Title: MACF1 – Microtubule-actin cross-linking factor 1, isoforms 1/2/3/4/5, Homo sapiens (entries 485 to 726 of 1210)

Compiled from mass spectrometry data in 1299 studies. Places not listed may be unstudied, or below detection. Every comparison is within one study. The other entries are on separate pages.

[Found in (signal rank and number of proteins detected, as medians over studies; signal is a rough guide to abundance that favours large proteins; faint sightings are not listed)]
* naive T cells; #1200 of 5400 (1 study)
* NCI-H660 cells; #1600 of 9500 (1 study)
* skin tumor; #1300 of 6500 (1 study)
* OE19 cells; #960 of 3200 (1 study)
* Caki-1 cells; #900 of 2800 (2 studies, 810 to 980)
* cerebellar cortex; #580 of 1100 (2 studies, 480 to 670)
* C1R cells; #810 of 2200 (1 study)
* subcutaneous adipose tissue; #1100 of 3900 (2 studies, 1000 to 1100)
* macrophages; #1000 of 3600 (2 studies, 230 to 1800)
* lung airway cells; #660 of 1500 (1 study)
* mural thrombus; #720 of 1700 (1 study)
* Mast97 cells; #1600 of 8700 (1 study)
* UMRC-2 cells; #860 of 2400 (1 study)
* WM-266-4 cells; #870 of 2500 (1 study)
* HMC3 cells; #1600 of 8100 (2 studies, 1500 to 1600)
* diffuse intrinsic pontine glioma cells; #900 of 2600 (1 study)
* HFF cells infected with parasites (Toxoplasma gondii with Homo sapiens); #1100 of 4000 (1 study)
* sperm; #1300 of 5000 (3 studies, 1100 to 3400)
* spleen; #1000 of 3200 (1 study)
* middle temporal gyrus; #1000 of 3200 (1 study)
* dorsal subventricular zone; #500 of 770 (1 study)
* seminal vesicle; #770 of 1800 (1 study)
* naive B cells; #1000 of 3300 (2 studies, 860 to 1200)
* SF188 cells; #950 of 2800 (1 study)
* Caki-2 cells; #1000 of 3300 (1 study)
* OE33 cells; #1200 of 4600 (2 studies, 1100 to 1400)
* left ventricle; #1300 of 5000 (5 studies, 1100 to 2500)
* C-28/I2 cells; #1100 of 3800 (1 study)
* skeletal muscle myotubes; #1100 of 3400 (2 studies, 87 to 2000)
* skin organoid epidermis; #1500 of 7100 (1 study)
* SW1463 cells; #1700 of 8600 (1 study)
* stratum corneum; #1100 of 3500 (1 study)
* articular chondrocytes; #1600 of 7200 (1 study)
* temporal lobe; #1100 of 3800 (1 study)
* Flp-In T-REx 293 cells; #1700 of 8300 (1 study)
* pancreatic cancer cells; #1500 of 7000 (2 studies, 730 to 2400)
* K562 cells; #1400 of 5900 (21 studies, middle half 440 to 1900)
* bone marrow plasma cells; #1300 of 4900 (2 studies, 210 to 2400)
* THP-1 cells; #1300 of 5100 (15 studies, middle half 790 to 2600)
* HEK293 cells; #1400 of 6000 (44 studies, middle half 870 to 2000)
* oral squamous cell carcinoma tissue; #760 of 1700 (1 study)
* H1792 cells; #1000 of 2900 (1 study)
* P12-ICHIKAWA cells; #1100 of 3300 (1 study)
* endothelial colony forming cells; #1700 of 8300 (1 study)
* SNU-387 cells; #1500 of 6300 (2 studies, 420 to 2600)
* iPSC-derived midbrain progenitor cells; #1500 of 6700 (1 study)
* stem cell-derived cardiomyocyte aggregates; #1200 of 4000 (1 study)
* differentiated neurons; #1100 of 3200 (1 study)
* frontal lobe; #1000 of 3000 (1 study)
* OV81.2 cells; #1600 of 7200 (1 study)
* sensorimotor cortex; #1100 of 3200 (1 study)
* LP-1 cells; #1700 of 8100 (1 study)
* CCRF-CEM cells; #1200 of 3600 (1 study)
* placenta; #760 of 1600 (1 study)
* lateral ganglionic eminence; #530 of 770 (1 study)
* dermal fibroblasts; #1400 of 5300 (10 studies, middle half 1300 to 2100)
* AsPC-1 cells; #1400 of 5300 (2 studies, 780 to 2000)
* granulosa cells; #1200 of 4000 (4 studies, 270 to 1700)
* meninges; #1000 of 2800 (2 studies, 480 to 1600)
* breast tumor; #1200 of 3700 (8 studies, middle half 870 to 1600)
* ReN-derived astrocytes; #930 of 2300 (1 study)
* H1688 cells; #900 of 2200 (1 study)
* CD3+ T cells; #1100 of 3100 (1 study)
* THP-1 cells (Homo sapiens with Semliki Forest virus); #1400 of 4900 (1 study)
* neutrophils; #1000 of 2700 (2 studies, 660 to 1400)
* brain organoids (Homo sapiens with Oropouche virus); #1400 of 5200 (1 study)
* epidermal keratinocytes; #1100 of 2900 (3 studies, 130 to 1700)
* H441 cells; #1700 of 7600 (3 studies, 1500 to 2000)
* LX-2 cells; #1700 of 7300 (2 studies, 1600 to 1700)
* iPSC-derived macrophages; #1300 of 4500 (4 studies, 870 to 2100)
* pancreatic islets; #1300 of 4700 (3 studies, 310 to 1700)
* MEG-01 cells; #1700 of 7300 (2 studies, 1200 to 2200)
* aortic smooth muscle cells; #1400 of 5300 (1 study)
* Huh7 cells; #1700 of 7300 (10 studies, middle half 880 to 2500)
* HEK293T cells (Homo sapiens with Human immunodeficiency virus 2); #570 of 820 (1 study)
* kidney; #1200 of 3900 (5 studies, 460 to 1900)
* iPSC-derived microglia; #1400 of 4800 (4 studies, 57 to 1900)
* brainstem organoids; #1100 of 3000 (1 study)
* colorectal cancer organoids; #1600 of 6200 (3 studies, 130 to 2100)
* regulatory T cells; #1100 of 3100 (1 study)
* H1299 cells; #1700 of 7300 (3 studies, 1200 to 2200)
* DAOY cells; #1600 of 5900 (2 studies, 1400 to 1800)
* HepG2 cells; #1600 of 6000 (20 studies, middle half 910 to 2400)
* T-REx-293 cells; #1700 of 7100 (2 studies, 900 to 2600)
* NT2 cells; #1600 of 6100 (2 studies, 1300 to 2000)
* SGBS preadipocytes; #1100 of 2600 (1 study)
* SK-BR-3 cells; #1600 of 5700 (2 studies, 240 to 2900)
* AML cells; #1600 of 5800 (4 studies, 100 to 2200)
* HFF-1 cells (Homo sapiens with Monkeypox virus); #1100 of 3000 (1 study)
* CD8+ T cells; #1000 of 2400 (2 studies, 530 to 1500)
* CHP-212 cells; #910 of 1900 (1 study)
* SK-MEL-239 cells; #1400 of 4700 (1 study)
* Ramos cells; #1400 of 4500 (3 studies, 1400 to 2200)
* DLD-1 cells; #1400 of 4200 (8 studies, middle half 1200 to 1700)
* colon mucosa; #1400 of 4200 (3 studies, 1100 to 1900)
* cerebral organoids; #1700 of 6100 (7 studies, 430 to 2900)
* ventricular zone; #1100 of 2600 (1 study)
* hESC-derived organoids; #1800 of 7200 (1 study)
* induced hepatocytes; #1600 of 5900 (1 study)
* LUHMES cells; #1500 of 4700 (2 studies, 780 to 2100)
* SUP-T1 cells; #1200 of 3100 (1 study)
* conventional CD4+ T cells; #1200 of 3000 (1 study)
* PC-3 cells; #1500 of 5200 (9 studies, middle half 580 to 2000)
* vertebra bone marrow; #1600 of 5400 (1 study)
* heart; #1100 of 2800 (3 studies, 360 to 1300)
* PC-3 and PC-3M cells; #1100 of 2600 (1 study)
* pelvis; #1600 of 5400 (1 study)
* lung alveoli; #900 of 1700 (1 study)
* adrenal gland; #1700 of 6300 (3 studies, 1500 to 2100)
* A549-ACE2 cells (Homo sapiens with Severe acute respiratory syndrome coronavirus 2); #1600 of 5700 (3 studies, 60 to 2500)
* colon; #1500 of 4400 (6 studies, 520 to 2100)
* vertebra; #1700 of 5700 (1 study)
* ileum; #1300 of 3500 (1 study)
* dentate gyrus; #1500 of 4900 (1 study)
* SK-MEL-147 cells; #2000 of 8000 (1 study)
* HMy2.C1R cells; #1900 of 7700 (1 study)
* Jurkat cells; #1700 of 6200 (17 studies, middle half 1100 to 2200)
* KURAMOCHI cells; #1600 of 5100 (1 study)
* iPSC-derived podocytes; #1300 of 3400 (1 study)
* amniotic fluid cells; #1000 of 2200 (2 studies, 520 to 1600)
* OCI-AML3 cells; #1600 of 5100 (2 studies, 530 to 2600)
* HFF-1 cells; #1500 of 4700 (4 studies, 310 to 1900)
* thymus; #1200 of 3100 (1 study)
* iPSC-derived cardiomyocyte differentiation culture; #1500 of 4400 (1 study)
* A549-ACE2 cells; #1700 of 5700 (3 studies, 54 to 2400)
* SQ20B cells; #1300 of 3200 (1 study)
* pelvis bone marrow; #1700 of 5500 (1 study)
* HepAD38 cells; #1500 of 4400 (1 study)
* CD4+ CAR-T cells; #1600 of 5100 (1 study)
* parietal cortex; #1400 of 3700 (1 study)
* dermis; #1200 of 2500 (2 studies, 920 to 1400)
* patient-derived tumoroids; #1900 of 6600 (1 study)
* myospheres; #1200 of 2500 (1 study)
* urinary bladder; #1600 of 4600 (1 study)
* MDA-MB-435 cells; #1000 of 2000 (1 study)
* pancreatic tumor stroma; #1000 of 1900 (1 study)
* NBL-S cells; #1500 of 3900 (1 study)
* NB4 cells; #1600 of 4900 (2 studies, 940 to 2400)
* 143B cells; #1600 of 4500 (1 study)
* T24 cells; #1800 of 5700 (3 studies, 1100 to 2100)
* monocytes; #1300 of 3000 (3 studies, 550 to 1700)
* brainstem; #1500 of 4000 (1 study)
* SCC61 cells; #1400 of 3300 (1 study)
* colorectal tumor; #1800 of 5100 (4 studies, 1500 to 2400)
* skull bone marrow; #1600 of 4300 (1 study)
* prostate cancer organoids; #2100 of 7100 (1 study)
* pancreas; #2000 of 6200 (3 studies, 830 to 2400)
* adipose-derived stem cells; #1400 of 3100 (1 study)
* MelJuSo cells; #1800 of 5000 (2 studies, 1200 to 2400)
* hepatocytes; #1500 of 3500 (5 studies, 1100 to 1800)
* LGG275 astrocytoma cells; #1800 of 5300 (1 study)
* intrahepatic cholangiocarcinoma cell lines; #1300 of 2700 (1 study)
* triple-negative breast cancer cells; #1200 of 2300 (1 study)
* OVCAR-3 cells; #2400 of 8700 (2 studies, 1800 to 3000)
* EGI-1 cells; #2000 of 5800 (1 study)
* JSQ-3 cells; #1500 of 3300 (1 study)
* bone marrow mesenchymal progenitor cells; #1500 of 3500 (1 study)
* NCI-H1975 cells; #1900 of 5500 (2 studies, 1800 to 2100)
* OPM-2 cells; #2400 of 8100 (1 study)
* cardiac organoids; #1600 of 3900 (1 study)
* EBC-1 cells; #1900 of 5000 (2 studies, 1300 to 2400)
* sonicate fluid; #1400 of 2700 (1 study)
* occipital cortex; #1600 of 3800 (1 study)
* NCH82 cells; #1400 of 2600 (1 study)
* HEK293T cells; #2000 of 5700 (36 studies, middle half 1000 to 2500)
* H460 cells; #2200 of 6500 (1 study)
* skull; #1800 of 4200 (2 studies, 1500 to 2000)
* NLF cells; #1600 of 3600 (1 study)
* olfactory bulb; #1500 of 3000 (2 studies, 1200 to 1800)
* visceral adipose tissue; #1300 of 2400 (2 studies, 1200 to 1500)
* LNCaP cells; #2100 of 6100 (6 studies, 180 to 3000)
* colon submucosa/wall; #1500 of 3000 (1 study)
* AGS cells; #2000 of 5300 (3 studies, 1900 to 2200)
* ES-2 cells; #1900 of 4800 (1 study)
* DU145 cells; #2200 of 6200 (2 studies, 1900 to 2400)
* SK-N-BE(2) cells; #2300 of 6600 (2 studies, 710 to 3800)
* KCNR cells; #2600 of 8700 (1 study)
* NCI-H1650 cells; #1600 of 3300 (1 study)
* cartilage chondrocytes; #1600 of 3100 (1 study)
* cytotrophoblast progenitor cells; #1500 of 2900 (1 study)
* MV4-11 cells; #2400 of 7000 (4 studies, 540 to 3400)
* AMO-1 cells; #2100 of 5300 (1 study)
* nasal epithelium ALI culture; #1900 of 4300 (1 study)
* nasal epithelium ALI culture (Homo sapiens with Severe acute respiratory syndrome coronavirus 2); #1900 of 4300 (1 study)
* A431 cells; #2600 of 8000 (2 studies)
* A2780 cells; #2500 of 7300 (3 studies, 1900 to 2700)
* SU-DIPGXIII cells; #1500 of 2600 (1 study)
* PEO1 cells; #2300 of 6300 (1 study)
* bile duct; #2000 of 4600 (1 study)
* leukemic stem/progenitor cells; #2600 of 7800 (1 study)
* low-density neutrophils; #1700 of 3200 (1 study)
* liver metastasis; #2500 of 7000 (1 study)
* pancreatic ductal adenocarcinoma xenograft (Homo sapiens with Mus musculus); #1600 of 2800 (1 study)
* paraganglioma; #1700 of 3500 (1 study)
* HEK293 Flp-In cells; #2700 of 8400 (1 study)
* SW48 cells; #1700 of 3400 (1 study)
* blood neutrophils; #1900 of 3800 (3 studies, 400 to 2100)
* SK-N-SH cells (Homo sapiens with West Nile virus); #1700 of 3200 (1 study)
* esophageal epithelium; #1500 of 2500 (1 study)
* Huh1 cells; #2300 of 5900 (2 studies, 130 to 4600)
* HT-29 cells; #2600 of 7100 (6 studies, 96 to 5400)
* mobilized peripheral blood CD34+ cells; #2800 of 8300 (1 study)
* stem cell-derived islets; #2100 of 4700 (1 study)
* VM-Cub-1 cells; #1500 of 2400 (1 study)
* kidney organoids; #1900 of 3800 (2 studies, 1900 to 2000)
* H4 neuroglioma cells; #1800 of 3500 (1 study)
* LS174T cells; #2200 of 4700 (2 studies, 1800 to 2500)
* RD cells (Homo sapiens with Enterovirus A71); #1600 of 2600 (1 study)
* neurons; #2400 of 5800 (1 study)
* SK-N-SH cells; #1800 of 3300 (1 study)
* SK-N-SH cells (Homo sapiens with Japanese encephalitis virus); #1800 of 3200 (1 study)
* QBI-293 cells; #2700 of 7000 (1 study)
* olfactory mucosa; #1900 of 3300 (1 study)
* intestine; #1600 of 2600 (1 study)
* pancreatic β-like cell spheroids; #1600 of 2400 (1 study)
* double-positive cells; #2400 of 5800 (1 study)
* SCC-25 cells; #1800 of 3300 (1 study)
* exocrine pancreas; #2500 of 5800 (2 studies, 2400 to 2500)
* iPSC-derived dopaminergic neurons; #3000 of 8800 (1 study)
* HAP1 cells; #2800 of 7100 (9 studies, middle half 2100 to 3900)
* OMM2.3 cells; #1900 of 3300 (1 study)
* telencephalic organoids; #2500 of 5900 (1 study)
* OV231 cells; #2800 of 7200 (1 study)
* H1975 cells; #1800 of 3000 (1 study)
* colon cancer cells; #2600 of 6100 (1 study)
* breast cell lines; #1600 of 2300 (1 study)
* CaOV3 cells; #2400 of 5000 (1 study)
* A549-ACE2 cells (Homo sapiens with Severe acute respiratory syndrome-related coronavirus); #2500 of 5700 (1 study)
* prostate; #2300 of 4700 (2 studies, 1600 to 3000)
* HCT-15 cells; #2500 of 5400 (1 study)
* JeKo-1 cells; #2500 of 5500 (1 study)
* MKL-1 cells (Homo sapiens with Merkel cell polyomavirus); #2100 of 3900 (1 study)
* WaGa cells (Homo sapiens with Merkel cell polyomavirus); #2200 of 4200 (1 study)
* KARPAS-45 cells; #2000 of 3400 (1 study)
* HGEK-16 gingival keratinocytes (Homo sapiens with Aggregatibacter aphrophilus with Aggregatibacter actinomycetemcomitans); #2000 of 3300 (1 study)
* IMR-90 cells; #3000 of 7500 (1 study)
* cultured adipocytes; #2700 of 6000 (1 study)
* myocardium; #2700 of 6000 (1 study)
* occipital artery; #2300 of 4200 (1 study)
* teratoma; #2100 of 3400 (1 study)
* SK-MEL-2 cells; #2900 of 6600 (1 study)
* hepatocyte spheroids; #2000 of 3200 (3 studies, 1200 to 2000)